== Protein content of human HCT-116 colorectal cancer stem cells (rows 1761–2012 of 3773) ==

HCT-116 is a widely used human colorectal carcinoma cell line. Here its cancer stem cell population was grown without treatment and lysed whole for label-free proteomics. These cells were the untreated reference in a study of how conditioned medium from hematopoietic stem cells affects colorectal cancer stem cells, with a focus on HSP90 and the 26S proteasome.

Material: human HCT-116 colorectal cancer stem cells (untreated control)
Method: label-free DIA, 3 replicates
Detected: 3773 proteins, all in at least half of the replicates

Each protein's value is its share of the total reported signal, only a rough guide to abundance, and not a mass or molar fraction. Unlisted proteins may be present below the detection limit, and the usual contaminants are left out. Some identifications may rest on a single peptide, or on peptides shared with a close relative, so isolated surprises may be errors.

PBK: 70 ppm; ELAC2: 70 ppm; SH3KBP1: 70 ppm; GATD3: 70 ppm; QTRT1: 70 ppm; DCAF7: 70 ppm; LPA: 70 ppm; SULT1A3/SULT1A4: 70 ppm; RBM4: 70 ppm; HDHD5: 70 ppm; SCAMP3: 70 ppm; SH3BGRL: 70 ppm; ASMTL: 70 ppm.
AGO2: 69 ppm; TIGAR: 69 ppm; RO60: 69 ppm; HAGH: 69 ppm; ATAD1: 69 ppm; TNKS1BP1: 69 ppm; KLC1: 69 ppm; MYDGF: 69 ppm; MED16: 69 ppm; MACF1: 69 ppm; RAB1B: 69 ppm; ALDH3A2: 69 ppm; NUP133: 69 ppm.
TRA2A: 69 ppm; EXOSC1: 69 ppm; M6PR: 69 ppm; TWF1: 69 ppm; OSBPL3: 69 ppm; MRPL58: 68 ppm; AQR: 68 ppm; ENDOD1: 68 ppm; SYMPK: 68 ppm; SDF2L1: 68 ppm; SUPT5H: 68 ppm; MYO1D: 68 ppm; EPHX1: 68 ppm.
PDCD5: 68 ppm; DHCR24: 68 ppm; SHMT1: 68 ppm; GPS1: 68 ppm; GGH: 68 ppm; PRPF40A: 68 ppm; TP53BP1: 68 ppm; PPCS: 68 ppm; HMGN1: 68 ppm; UBR4: 68 ppm; PLXNB2: 68 ppm; CMPK1: 67 ppm; IK: 67 ppm.
SRPK2: 67 ppm; CNPY2: 67 ppm; EIF2AK2: 67 ppm; TMED10: 67 ppm; PFAS: 67 ppm; TPP2: 67 ppm; TBC1D15: 67 ppm; GNS: 67 ppm; C1QBP: 67 ppm; THUMPD1: 67 ppm; EIF2B5: 67 ppm; RPL36A: 67 ppm; STAU1: 66 ppm.
CHERP: 66 ppm; PGRMC2: 66 ppm; DNPH1: 66 ppm; NCBP1: 66 ppm; NUP155: 66 ppm; SEC11A: 66 ppm; RGPD3/RGPD4: 66 ppm; MAOB: 66 ppm; WDR5: 66 ppm; ACBD3: 66 ppm; RNMT: 66 ppm; BROX: 66 ppm; YY1: 66 ppm.
FAM98B: 66 ppm; PLPP2: 66 ppm; ANKFY1: 66 ppm; HLA-C: 65 ppm; CTR9: 65 ppm; SLC4A1AP: 65 ppm; TRIR: 65 ppm; LARP4B: 65 ppm; PEPD: 65 ppm; MGAT3: 65 ppm; HADH: 65 ppm; MISP: 65 ppm; DDX27: 65 ppm.
KIF2C: 65 ppm; OSTC: 65 ppm; RAB18: 65 ppm; YTHDC2: 65 ppm; CLIC4: 65 ppm; STUB1: 65 ppm; AIFM2: 65 ppm; OTUD6B: 65 ppm; PSME3: 65 ppm; AFG2B: 65 ppm; CIAO1: 65 ppm; MRPS23: 65 ppm; TRMT1: 64 ppm.
DNMBP: 64 ppm; EHD1: 64 ppm; MOB1A: 64 ppm; NHP2: 64 ppm; LRRFIP1: 64 ppm; GBE1: 64 ppm; RAC3: 64 ppm; DBNL: 64 ppm; EPS8: 64 ppm; NIPSNAP2: 64 ppm; RHEB: 64 ppm; EIF2A: 64 ppm; MTA1: 64 ppm.
ARF6: 64 ppm; RPRD1B: 63 ppm; RRM2B: 63 ppm; ATP6V1G1: 63 ppm; RSU1: 63 ppm; DDAH2: 63 ppm; ARPC5L: 63 ppm; YKT6: 63 ppm; UBE2S: 63 ppm; NIT2: 63 ppm; CLDN4: 63 ppm; RGS10: 63 ppm; TRIM21: 63 ppm.
SUMF2: 63 ppm; DPYSL3: 63 ppm; ATP2B1: 63 ppm; MAGED2: 63 ppm; PTK7: 63 ppm; NDUFB9: 63 ppm; NRBP1: 62 ppm; UTP15: 62 ppm; SEC31A: 62 ppm; DIDO1: 62 ppm; SEC63: 62 ppm; NCEH1: 62 ppm; POLR1D: 62 ppm.
SNW1: 62 ppm; GAR1: 62 ppm; NAE1: 62 ppm; PDCD4: 62 ppm; CFDP1: 62 ppm; HELZ2: 62 ppm; PRPF3: 62 ppm; MMS19: 62 ppm; NUP43: 62 ppm; PPP2CB: 62 ppm; TGM2: 62 ppm; ENAH: 62 ppm; MAK16: 62 ppm.
POLR1E: 62 ppm; DDX10: 62 ppm; ARIH1: 62 ppm; BAG6: 62 ppm; ALDH1B1: 61 ppm; TSNAX: 61 ppm; NUBP1: 61 ppm; UBA3: 61 ppm; BAG3: 61 ppm; RAB8A: 61 ppm; SPATS2L: 61 ppm; NOL9: 61 ppm; EIF4E: 61 ppm.
GEMIN4: 61 ppm; MAP2K3: 61 ppm; UTP6: 61 ppm; PRKRA: 61 ppm; NDUFA12: 61 ppm; LAMP2: 61 ppm; EXOSC7: 61 ppm; POLR2B: 61 ppm; EHHADH: 61 ppm; GAK: 61 ppm; CUTA: 61 ppm, found in 2 of 3; TIPRL: 61 ppm; NUDT1: 61 ppm.
TCF25: 61 ppm; CBX5: 61 ppm; FAF2: 60 ppm; CCDC9: 60 ppm; MTHFS: 60 ppm; TMEM230: 60 ppm; NDUFAF3: 60 ppm; JPT1: 60 ppm; ARPC2: 60 ppm; SLC25A24: 60 ppm; HBS1L: 60 ppm; VBP1: 60 ppm; DYNLL2: 60 ppm.
AHNAK2: 60 ppm; ZC3H14: 60 ppm; TRA2B: 60 ppm; UBL5: 60 ppm; COPE: 60 ppm; DDX56: 60 ppm; YAP1: 60 ppm; GAPVD1: 60 ppm; C8orf33: 60 ppm; EXOSC2: 60 ppm; PCBP3: 59 ppm; GDAP1: 59 ppm; SEC23IP: 59 ppm.
GLRX: 59 ppm; TMCO1: 59 ppm; GIGYF2: 59 ppm; CDK11B: 59 ppm; PRP4K: 59 ppm; PTPA: 59 ppm; NUP107: 59 ppm; UMPS: 59 ppm; CSF1R/ROS1/MAPK4/…: 59 ppm; PDXK: 59 ppm; CCDC6: 59 ppm; CBX8: 59 ppm; PPP1R13L: 59 ppm.
DTD1: 59 ppm; SMARCC1: 58 ppm; MFAP1: 58 ppm; PML: 58 ppm; KLC2: 58 ppm; COA7: 58 ppm; WDR70: 58 ppm; MARCKS: 58 ppm; LEMD2: 58 ppm; RAD21: 58 ppm; ESYT2: 58 ppm; SLC25A12: 58 ppm; NT5DC1: 58 ppm.
MCTS1: 58 ppm; NELFA: 58 ppm; STK24: 58 ppm; EHD2: 58 ppm; SPAG9: 58 ppm; RABGGTA: 58 ppm; CDS2: 58 ppm; WASF2: 58 ppm; LYAR: 58 ppm; ACAA1: 58 ppm; ECPAS: 58 ppm; CKAP5: 58 ppm; PTPN1: 58 ppm.
DHRS2: 57 ppm; HDDC2: 57 ppm; PLD3: 57 ppm; GTF2B: 57 ppm; MRPS31: 57 ppm.